Daphnia magna Growth and transformation-dependent protein (APZ42_016143)

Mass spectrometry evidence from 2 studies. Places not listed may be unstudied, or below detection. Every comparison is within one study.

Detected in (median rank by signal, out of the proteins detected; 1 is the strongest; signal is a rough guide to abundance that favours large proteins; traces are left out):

whole body; #620 of 4400 (1 study)
whole organism; #890 of 2300 (1 study)
gut; #3400 of 5000 (1 study)